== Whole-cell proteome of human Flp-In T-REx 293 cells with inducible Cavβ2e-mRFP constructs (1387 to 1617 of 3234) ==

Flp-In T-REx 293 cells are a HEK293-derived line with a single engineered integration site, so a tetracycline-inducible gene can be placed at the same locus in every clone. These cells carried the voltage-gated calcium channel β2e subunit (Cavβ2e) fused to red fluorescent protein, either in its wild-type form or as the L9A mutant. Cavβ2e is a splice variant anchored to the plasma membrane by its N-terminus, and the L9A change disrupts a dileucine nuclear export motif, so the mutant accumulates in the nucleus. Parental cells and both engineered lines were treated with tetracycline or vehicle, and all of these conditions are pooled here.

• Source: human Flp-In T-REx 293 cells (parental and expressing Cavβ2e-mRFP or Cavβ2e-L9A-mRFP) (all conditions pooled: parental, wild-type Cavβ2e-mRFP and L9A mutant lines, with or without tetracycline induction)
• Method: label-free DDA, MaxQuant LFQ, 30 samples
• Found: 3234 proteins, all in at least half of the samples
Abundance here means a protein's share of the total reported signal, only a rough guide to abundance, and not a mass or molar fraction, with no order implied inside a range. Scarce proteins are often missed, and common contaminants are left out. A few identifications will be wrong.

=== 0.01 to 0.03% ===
• AAGAB
• ABCF2
• ACADM
• ACADSB
• ACOT2/ACOT1
• ADAR
• ADD1
• AK6
• AKR7A2
• ALDH1B1
• ALKBH5
• ANXA7
• AP1M1
• APEH
• AQR
• ARHGAP1
• ARL1
• ARPC5L
• ATAD1
• ATP6V1E1
• CAST
• CAT
• CCAR1
• CCDC47
• CD276
• CD2BP2
• CDC16
• CELF1
• CETN2
• CHCHD3
• CHMP5
• CHTOP
• CIAO1
• CLINT1
• COA4
• COMT
• COPS9
• CPSF3
• CSNK1A1
• CSRP2
• CSTF3
• CTBP1
• CUL1
• CUL3
• CYB5B
• DCAF7
• DDX50
• DNAJB1
• DNAJC9
• DNMT1
• DPP3
• ECD
• ECI2
• EIF2A
• EIF2B2
• ERI3
• EXOSC2
• EXOSC7
• EXOSC8
• FAM136A
• FIP1L1
• FKBP2
• FKBP8
• FTSJ3
• GAMT
• GET3
• GGH
• GID8
• GLS
• GLUL
• GPD2
• GPHN
• H1-10
• HDGFL2
• HSPB1
• HTATSF1
• IK
• IRGQ
• KDM1A
• KDM3B
• KIF11
• LAMP1
• LAMTOR3
• LAS1L
• LASP1
• LIMA1
• LSM1
• LUC7L
• MAD2L1
• MEPCE
• MOB1B/MOB1A
• MRE11
• MRPL21
• MRPL41
• MRPS17
• MRPS2
• MRPS27
• MTHFD2
• MTX1
• NAE1
• NCAPG
• NCDN
• NCKAP1
• NCOA5
• NDUFA13
• NDUFA3
• NDUFB11
• NDUFV2
• NECAP1
• NELFB
• NIPSNAP2
• NIT2
• NLE1
• NME4
• NOL10
• NOL6
• NOL9
• NUBP1
• OCIAD1
• PAWR
• PDCD10
• PDXDC1
• PEA15
• PEF1
• PEG10
• PES1
• PGP
• PLRG1
• PNO1
• POLDIP2
• POLR2A
• POLR2C
• PPM1F
• PPP2R5D
• PPP4C
• PPP4R3A
• PREP
• PRKAG1
• PRKAR2A
• PRPF4
• PRPF6
• PRRC1
• PRRC2A
• PTCD3
• PTRHD1
• RAB1A
• RBM22
• RBM42
• RIF1
• RPP30
• RRM2
• RRP12
• RRP1B
• RRS1
• SAMM50
• SART3
• SCO1
• SH3GLB1
• SH3GLB2
• SLC25A24
• SLC3A2
• SLFN11
• SMAD4
• SMARCC1
• SMARCC2
• SNX3
• SPART
• SPTLC1
• STAM
• STK24
• STK26
• STRN4
• STX7
• SURF6
• SYMPK
• TES
• THOP1
• THUMPD3
• TIGAR
• TIMM8A
• TIMM8B
• TM9SF2
• TMED9
• TMOD3
• TOMM34
• TRMT10C
• TXN2
• U2SURP
• UBE2E1
• UBE2G2
• UBLCP1
• UBQLN4
• UBR4
• UCHL3
• UCK2
• UHRF1
• UNC45A
• UQCRB
• USP10
• VPS4B
• WBP11
• WDR3
• YKT6

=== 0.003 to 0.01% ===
• ACACA
• ARF5
• BRD2
• CARM1
• CASP3
• CHMP1A
• CNOT1
• CNOT3
• COX7C
• DNAAF5
• EIF2AK2
• FARSA
• GABARAPL2
• HEXIM1
• MACROH2A2
• MAZ
• NDUFS7
• NHLRC2
• NOL11
• NUDCD2
• NUP214
• POLR2J/POLR2J2/POLR2J3
• PRPF40A
• RANBP2
• RTCA
• SDF2L1
• TELO2
• UBR7